Proteome changes in mouse tibialis anterior 5 days after muscle-specific p300/CBP double knockout

p300 and CBP are closely related lysine acetyltransferases that coactivate many transcription factors. Both genes were deleted in adult mouse skeletal muscle using a tamoxifen-inducible Cre under the human skeletal actin promoter. Tibialis anterior taken 5 days after induction, when contractile function is severely impaired and the animals are close to death, was compared with wild-type muscle.

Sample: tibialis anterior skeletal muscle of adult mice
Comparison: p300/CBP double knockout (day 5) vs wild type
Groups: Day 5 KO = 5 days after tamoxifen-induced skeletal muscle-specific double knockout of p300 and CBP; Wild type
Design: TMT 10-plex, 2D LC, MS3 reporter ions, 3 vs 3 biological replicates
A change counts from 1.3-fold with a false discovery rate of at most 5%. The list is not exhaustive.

Of 2655 proteins compared, 86 were higher and 130 lower in “Day 5 KO” than in “Wild type”.

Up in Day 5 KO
Mt2 – Metallothionein-2 | 2.8-fold, 3/3 agree
Abra – Actin-binding Rho-activating protein | 2.7-fold, 3/3 agree
Trim63 – E3 ubiquitin-protein ligase TRIM63 | 2.6-fold, 3/3 agree
Gfpt1 – Glutamine--fructose-6-phosphate aminotransferase [isomerizing] 1 | 2.5-fold, 3/3 agree
Myl2 – Myosin regulatory light chain 2, ventricular/cardiac muscle isoform | 2.1-fold, 3/3 agree
Kifbp – KIF-binding protein | 2-fold, 3/3 agree
Cyp51a1 – Lanosterol 14-alpha demethylase | 1.9-fold, 3/3 agree
Hdac2 – Histone deacetylase 2 | 1.9-fold, 3/3 agree
Cirbp – Cold-inducible RNA-binding protein | 1.9-fold, 3/3 agree
Rrm2b – Ribonucleoside-diphosphate reductase subunit M2 B | 1.8-fold, 3/3 agree
Ecd – Protein ecdysoneless homolog | 1.8-fold, 3/3 agree
Bsdc1 – BSD domain-containing protein 1 | 1.8-fold, 3/3 agree
Dbnl – Drebrin-like protein | 1.8-fold, 3/3 agree
Pex5 – Peroxisomal targeting signal 1 receptor | 1.7-fold, 3/3 agree
Tomm34 – Mitochondrial import receptor subunit TOM34 | 1.7-fold, 3/3 agree
Ptpn23 – Tyrosine-protein phosphatase non-receptor type 23 | 1.7-fold, 3/3 agree
Aplp2 – Amyloid beta precursor like protein 2 | 1.7-fold, 3/3 agree
Grcc10 – Protein C10 | 1.7-fold, 3/3 agree
Rabgap1 – Rab GTPase-activating protein 1 | 1.7-fold, 3/3 agree
Atp6v1f – V-type proton ATPase subunit F | 1.6-fold, 3/3 agree
Pex19 – Peroxisomal biogenesis factor 19 | 1.6-fold, 3/3 agree
Pdk4 – [Pyruvate dehydrogenase (acetyl-transferring)] kinase isozyme 4, mitochondrial | 1.6-fold, 3/3 agree
Lztfl1 – Leucine zipper transcription factor-like protein 1 | 1.6-fold, 3/3 agree
Map1s – Microtubule-associated protein 1S | 1.5-fold, 3/3 agree
Dcps – m7GpppX diphosphatase | 1.5-fold, 3/3 agree
Ube3c – Ubiquitin-protein ligase E3C | 1.5-fold, 3/3 agree
Atxn10 – Ataxin-10 | 1.5-fold, 3/3 agree
Gaa – Lysosomal alpha-glucosidase | 1.5-fold, 3/3 agree
Asl – Argininosuccinate lyase | 1.5-fold, 3/3 agree
Snap47 – Synaptosomal-associated protein 47 | 1.5-fold, 3/3 agree
Lamp2 – Lysosome-associated membrane glycoprotein 2 | 1.5-fold, 3/3 agree
Chmp2b – Charged multivesicular body protein 2b | 1.5-fold, 3/3 agree
Commd4 – COMM domain-containing protein 4 | 1.5-fold, 3/3 agree
Uap1l1 – UDP-N-acetylhexosamine pyrophosphorylase-like protein 1 | 1.4-fold, 3/3 agree
Fadd – FAS-associated death domain protein | 1.4-fold, 3/3 agree
Aip – AH receptor-interacting protein | 1.4-fold, 3/3 agree
Rhob – Rho-related GTP-binding protein RhoB | 1.4-fold, 3/3 agree
Mien1 – Migration and invasion enhancer 1 | 1.4-fold, 3/3 agree
Acox1 – Peroxisomal acyl-coenzyme A oxidase 1 | 1.4-fold, 3/3 agree
Wdr82 – WD repeat-containing protein 82 | 1.4-fold, 3/3 agree
Ttc1 – Tetratricopeptide repeat protein 1 | 1.4-fold, 3/3 agree
Vps33a – Vacuolar protein sorting-associated protein 33A | 1.4-fold, 3/3 agree
Hs1bp3 – HCLS1-binding protein 3 | 1.4-fold, 3/3 agree
Nt5c – 5'(3')-deoxyribonucleotidase, cytosolic type | 1.4-fold, 3/3 agree
Tprkb – EKC/KEOPS complex subunit Tprkb | 1.4-fold, 3/3 agree
Chmp1a – Charged multivesicular body protein 1a | 1.4-fold, 3/3 agree
Abcf3 – ATP-binding cassette sub-family F member 3 | 1.4-fold, 3/3 agree
Eif4a1 – Eukaryotic initiation factor 4A-I | 1.4-fold, 3/3 agree
Aamp – Angio-associated migratory protein | 1.4-fold, 3/3 agree
Ubxn4 – UBX domain-containing protein 4 | 1.4-fold, 3/3 agree
Scamp1 – Secretory carrier-associated membrane protein 1 | 1.4-fold, 3/3 agree
Heatr3 – HEAT repeat-containing protein 3 | 1.4-fold, 3/3 agree
Ap2m1 – AP-2 complex subunit mu | 1.4-fold, 3/3 agree
Ubqln2 – Ubiquilin-2 | 1.4-fold, 3/3 agree
Snx12 – Sorting nexin-12 | 1.4-fold, 3/3 agree
Dcaf8 – DDB1- and CUL4-associated factor 8 | 1.4-fold, 3/3 agree
Hspa4l – Heat shock 70 kDa protein 4L | 1.4-fold, 3/3 agree
Chmp3 – Charged multivesicular body protein 3 | 1.4-fold, 3/3 agree
Dhrs1 – Dehydrogenase/reductase SDR family member 1 | 1.4-fold, 3/3 agree
Nme3 – Nucleoside diphosphate kinase 3 | 1.4-fold, 3/3 agree
Dnajc7 – DnaJ homolog subfamily C member 7 | 1.4-fold, 3/3 agree
Copz1 – Coatomer subunit zeta-1 | 1.4-fold, 3/3 agree
Abcd3 – ATP-binding cassette sub-family D member 3 | 1.4-fold, 3/3 agree
Acox3 – Peroxisomal acyl-coenzyme A oxidase 3 | 1.4-fold, 3/3 agree
Ube2g2 – Ubiquitin-conjugating enzyme E2 G2 | 1.4-fold, 3/3 agree
Rab6a – Ras-related protein Rab-6A | 1.4-fold, 3/3 agree
Cttn – Src substrate cortactin | 1.4-fold, 3/3 agree
Ubxn6 – UBX domain-containing protein 6 | 1.3-fold, 3/3 agree
Nt5c3b – 7-methylguanosine phosphate-specific 5'-nucleotidase | 1.3-fold, 3/3 agree
Cmas – N-acylneuraminate cytidylyltransferase | 1.3-fold, 3/3 agree
Pfn1 – Profilin-1 | 1.3-fold, 3/3 agree
Aldh3a2 – Aldehyde dehydrogenase family 3 member A2 | 1.3-fold, 3/3 agree
Igbp1 – Immunoglobulin-binding protein 1 | 1.3-fold, 3/3 agree
Adi1 – Acireductone dioxygenase | 1.3-fold, 3/3 agree
Galk2 – N-acetylgalactosamine kinase | 1.3-fold, 3/3 agree
Dnaaf5 – Dynein axonemal assembly factor 5 | 1.3-fold, 3/3 agree
Gm2a – Ganglioside GM2 activator | 1.3-fold, 3/3 agree
Khsrp – Far upstream element-binding protein 2 | 1.3-fold, 3/3 agree
Dhx30 – ATP-dependent RNA helicase DHX30 | 1.3-fold, 3/3 agree
Hnrnpa2b1 – Heterogeneous nuclear ribonucleoproteins A2/B1 | 1.3-fold, 3/3 agree
Vamp7 – Vesicle-associated membrane protein 7 | 1.3-fold, 3/3 agree
Ubqln4 – Ubiquilin-4 | 1.3-fold, 3/3 agree
Tmx3 – Protein disulfide-isomerase TMX3 | 1.3-fold, 3/3 agree
Pgrmc2 – Membrane-associated progesterone receptor component 2 | 1.3-fold, 3/3 agree
Mrps10 – Small ribosomal subunit protein uS10m | 1.3-fold, 3/3 agree
Hspa5 – Endoplasmic reticulum chaperone BiP | 1.3-fold, 3/3 agree

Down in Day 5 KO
Klhl31 – Kelch-like protein 31 | 2.7-fold, 3/3 agree
Scn4b – Sodium channel regulatory subunit beta-4 | 2.6-fold, 3/3 agree
Usp13 – Ubiquitin carboxyl-terminal hydrolase 13 | 2.5-fold, 3/3 agree
Nexn – Nexilin | 2.5-fold, 3/3 agree
Txlnb – Beta-taxilin | 2.4-fold, 3/3 agree
Fbxo40 – F-box only protein 40 | 2.3-fold, 3/3 agree
Smtnl2 – Smoothelin-like protein 2 | 2.3-fold, 3/3 agree
Lmod3 – Leiomodin-3 | 2.2-fold, 3/3 agree
Gpcpd1 – Glycerophosphocholine phosphodiesterase GPCPD1 | 2.1-fold, 3/3 agree
C9 – Complement component C9 | 2.1-fold, 3/3 agree
Slc2a4 – Solute carrier family 2, facilitated glucose transporter member 4 | 2.1-fold, 3/3 agree
Ybx3 – Y-box-binding protein 3 | 2.1-fold, 3/3 agree
Smtn – Smoothelin | 2.1-fold, 3/3 agree
Tacc2 – Transforming acidic coiled-coil-containing protein 2 | 2-fold, 3/3 agree
Tbc1d1 – TBC1 domain family member 1 | 2-fold, 3/3 agree
Glul – Glutamine synthetase | 1.9-fold, 3/3 agree
Myo18a – Unconventional myosin-XVIIIa | 1.8-fold, 3/3 agree
Dnajb5 – DnaJ homolog subfamily B member 5 | 1.8-fold, 3/3 agree
Sparc – SPARC | 1.8-fold, 3/3 agree
Retreg1 – Reticulophagy regulator 1 | 1.8-fold, 3/3 agree
Ppp1r12b – Protein phosphatase 1 regulatory subunit 12B | 1.7-fold, 3/3 agree
Scn1b – Sodium channel regulatory subunit beta-1 | 1.7-fold, 3/3 agree
Nrap – Nebulin-related-anchoring protein | 1.7-fold, 3/3 agree
Vamp5 – Vesicle-associated membrane protein 5 | 1.7-fold, 3/3 agree
Mettl21c – Protein-lysine methyltransferase METTL21C | 1.7-fold, 3/3 agree
Phkg1 – Phosphorylase b kinase gamma catalytic chain, skeletal muscle/heart isoform | 1.7-fold, 3/3 agree
Phkb – Phosphorylase b kinase regulatory subunit beta | 1.6-fold, 3/3 agree
Smyd2 – N-lysine methyltransferase SMYD2 | 1.6-fold, 3/3 agree
Aimp2 – Aminoacyl tRNA synthase complex-interacting multifunctional protein 2 | 1.6-fold, 3/3 agree
St3gal6 – Type 2 lactosamine alpha-2,3-sialyltransferase | 1.5-fold, 3/3 agree
Fxr1 – RNA-binding protein FXR1 | 1.5-fold, 3/3 agree
Btf3 – Transcription factor BTF3 | 1.5-fold, 3/3 agree
Ehbp1l1 – EH domain-binding protein 1-like protein 1 | 1.5-fold, 3/3 agree
Prkag3 – 5'-AMP-activated protein kinase subunit gamma-3 | 1.5-fold, 3/3 agree
Rcsd1 – CapZ-interacting protein | 1.5-fold, 3/3 agree
Rcn3 – Reticulocalbin-3 | 1.5-fold, 3/3 agree
Phka1 – Phosphorylase b kinase regulatory subunit alpha, skeletal muscle isoform | 1.5-fold, 3/3 agree
Rab7a – Ras-related protein Rab-7a | 1.5-fold, 3/3 agree
Clcn1 – Chloride channel protein 1 | 1.5-fold, 3/3 agree
Rpl22 – Large ribosomal subunit protein eL22 | 1.5-fold, 3/3 agree
Nt5c1a – Cytosolic 5'-nucleotidase 1A | 1.5-fold, 3/3 agree
Scn4a – Sodium channel protein type 4 subunit alpha | 1.5-fold, 3/3 agree
Rpl32 – Large ribosomal subunit protein eL32 | 1.5-fold, 3/3 agree
Ndrg2 – Protein NDRG2 | 1.5-fold, 3/3 agree
Cnbp – CCHC-type zinc finger nucleic acid binding protein | 1.5-fold, 3/3 agree
Rpl19 – Large ribosomal subunit protein eL19 | 1.5-fold, 3/3 agree
Gpam – Glycerol-3-phosphate acyltransferase 1, mitochondrial | 1.5-fold, 3/3 agree
Clip1 – CAP-Gly domain-containing linker protein 1 | 1.5-fold, 3/3 agree
Cnksr1 – Connector enhancer of kinase suppressor of Ras 1 | 1.5-fold, 3/3 agree
Mypn – Myopalladin | 1.5-fold, 3/3 agree
Rpl35a – Large ribosomal subunit protein eL33 | 1.5-fold, 3/3 agree
Stat5b – Signal transducer and activator of transcription 5B | 1.5-fold, 3/3 agree
Fgf1 – Fibroblast growth factor 1 | 1.5-fold, 3/3 agree
Klhl40 – Kelch-like protein 40 | 1.4-fold, 3/3 agree
Sbk2 – Serine/threonine-protein kinase SBK2 | 1.4-fold, 3/3 agree
Adhfe1 – Hydroxyacid-oxoacid transhydrogenase, mitochondrial | 1.4-fold, 3/3 agree
Pdlim3 – PDZ and LIM domain protein 3 | 1.4-fold, 3/3 agree
Rpl24 – Large ribosomal subunit protein eL24 | 1.4-fold, 3/3 agree
Coq8a – Atypical kinase COQ8A, mitochondrial | 1.4-fold, 3/3 agree
Rpl18 – Large ribosomal subunit protein eL18 | 1.4-fold, 3/3 agree
Rps20 – Small ribosomal subunit protein uS10 | 1.4-fold, 3/3 agree
Rpl18a – Large ribosomal subunit protein eL20 | 1.4-fold, 3/3 agree
Ucp3 – Putative mitochondrial transporter UCP3 | 1.4-fold, 3/3 agree
Ppm1l – Protein phosphatase 1L | 1.4-fold, 3/3 agree
Ppp1r3a – Protein phosphatase 1 regulatory subunit 3A | 1.4-fold, 3/3 agree
Tfrc – Transferrin receptor protein 1 | 1.4-fold, 3/3 agree
Kif1b – Kinesin-like protein KIF1B | 1.4-fold, 3/3 agree
Ahsg – Alpha-2-HS-glycoprotein | 1.4-fold, 3/3 agree
Rpl8 – Large ribosomal subunit protein uL2 | 1.4-fold, 3/3 agree
Fbp2 – Fructose-1,6-bisphosphatase isozyme 2 | 1.4-fold, 3/3 agree
Rpl3l – Large ribosomal subunit protein uL3-like | 1.4-fold, 3/3 agree
Rpl31 – Large ribosomal subunit protein eL31 | 1.4-fold, 3/3 agree
Rpl14 – Large ribosomal subunit protein eL14 | 1.4-fold, 3/3 agree
Map3k20 – Mitogen-activated protein kinase kinase kinase 20 | 1.4-fold, 3/3 agree
Rps11 – Small ribosomal subunit protein uS17 | 1.4-fold, 3/3 agree
Naca – Nascent polypeptide-associated complex subunit alpha, muscle-specific form | 1.4-fold, 3/3 agree
Rpl5 – Large ribosomal subunit protein uL18 | 1.4-fold, 3/3 agree
Plcd4 – 1-phosphatidylinositol 4,5-bisphosphate phosphodiesterase delta-4 | 1.4-fold, 3/3 agree
Eprs1 – Bifunctional glutamate/proline--tRNA ligase | 1.4-fold, 3/3 agree
Ckap4 – Cytoskeleton-associated protein 4 | 1.4-fold, 3/3 agree
Rpl10a – Large ribosomal subunit protein uL1 | 1.4-fold, 3/3 agree
Rpl34 – Large ribosomal subunit protein eL34 | 1.4-fold, 3/3 agree
Trim54 – Tripartite motif-containing protein 54 | 1.4-fold, 3/3 agree
Hspb8 – Heat shock protein beta-8 | 1.4-fold, 3/3 agree
Ppp1cb – Serine/threonine-protein phosphatase PP1-beta catalytic subunit | 1.4-fold, 3/3 agree
Anpep – Aminopeptidase N | 1.4-fold, 3/3 agree
Aldh1a1 – Aldehyde dehydrogenase 1A1 | 1.4-fold, 3/3 agree
Rpl13 – Large ribosomal subunit protein eL13 | 1.4-fold, 3/3 agree
Ube2b – Ubiquitin-conjugating enzyme E2 B | 1.4-fold, 3/3 agree
Pm20d2 – Xaa-Arg dipeptidase | 1.4-fold, 3/3 agree
Rpl7a – Large ribosomal subunit protein eL8 | 1.4-fold, 3/3 agree
Rpl21 – Large ribosomal subunit protein eL21 | 1.4-fold, 3/3 agree
Rpl27a – Large ribosomal subunit protein uL15 | 1.4-fold, 3/3 agree
Rab10 – Ras-related protein Rab-10 | 1.3-fold, 3/3 agree
Rps8 – Small ribosomal subunit protein eS8 | 1.3-fold, 3/3 agree
Rps21 – Small ribosomal subunit protein eS21 | 1.3-fold, 3/3 agree
Coro6 – Coronin-6 | 1.3-fold, 3/3 agree
Rpl28 – Large ribosomal subunit protein eL28 | 1.3-fold, 3/3 agree
Tars3 – Threonine--tRNA ligase 2, cytoplasmic | 1.3-fold, 3/3 agree
Uaca – Uveal autoantigen with coiled-coil domains and ankyrin repeats | 1.3-fold, 3/3 agree
Gpc1 – Glypican-1 | 1.3-fold, 3/3 agree
Nfix – Nuclear factor 1 X-type | 1.3-fold, 3/3 agree
Flii – Protein flightless-1 homolog | 1.3-fold, 3/3 agree
Agl – Amylo-1,6-glucosidase, 4-alpha-glucanotransferase | 1.3-fold, 3/3 agree
Rpl30 – Large ribosomal subunit protein eL30 | 1.3-fold, 3/3 agree
Slc12a2 – Solute carrier family 12 member 2 | 1.3-fold, 3/3 agree
Abcc9 – ATP-binding cassette sub-family C member 9 | 1.3-fold, 3/3 agree
Cluh – Clustered mitochondria protein homolog | 1.3-fold, 3/3 agree
Rps17 – Small ribosomal subunit protein eS17 | 1.3-fold, 3/3 agree
Twf2 – Twinfilin-2 | 1.3-fold, 3/3 agree
Rpl4 – Large ribosomal subunit protein uL4 | 1.3-fold, 3/3 agree
Homer1 – Homer protein homolog 1 | 1.3-fold, 3/3 agree
Rps6 – Small ribosomal subunit protein eS6 | 1.3-fold, 3/3 agree
Gys1 – Glycogen [starch] synthase, muscle | 1.3-fold, 3/3 agree
Perm1 – PGC-1 and ERR-induced regulator in muscle protein 1 | 1.3-fold, 3/3 agree
Rps15a – Small ribosomal subunit protein uS8 | 1.3-fold, 3/3 agree
Rps5 – Small ribosomal subunit protein uS7 | 1.3-fold, 3/3 agree
Unc45b – Protein unc-45 homolog B | 1.3-fold, 3/3 agree
Rpl6 – Large ribosomal subunit protein eL6 | 1.3-fold, 3/3 agree
Rps13 – Small ribosomal subunit protein uS15 | 1.3-fold, 3/3 agree
Rpsa – Small ribosomal subunit protein uS2 | 1.3-fold, 3/3 agree
Fhl3 – Four and a half LIM domains protein 3 | 1.3-fold, 3/3 agree
Myorg – Myogenesis-regulating glycosidase | 1.3-fold, 3/3 agree
Rpl12 – Large ribosomal subunit protein uL11 | 1.3-fold, 3/3 agree
P4ha1 – Prolyl 4-hydroxylase subunit alpha-1 | 1.3-fold, 3/3 agree
Lnpep – Leucyl-cystinyl aminopeptidase | 1.3-fold, 3/3 agree
Aimp1 – Aminoacyl tRNA synthase complex-interacting multifunctional protein 1 | 1.3-fold, 3/3 agree
Rpl7 – Large ribosomal subunit protein uL30 | 1.3-fold, 3/3 agree
Rpl36 – Large ribosomal subunit protein eL36 | 1.3-fold, 3/3 agree
Rpl27 – Large ribosomal subunit protein eL27 | 1.3-fold, 3/3 agree

Atrophy-associated proteins rise, notably the E3 ligase TRIM63 (MuRF1) at 2.6-fold and metallothionein-2 at 2.8-fold, together with PDK4, which limits glucose oxidation. GLUT4 (Slc2a4) and TBC1D1 fall about 2-fold, and the sodium channel subunits Scn4b and Scn1b and several sarcomere-associated proteins also fall. These mice are in severe systemic decline, so some changes may reflect general illness rather than direct loss of p300/CBP activity.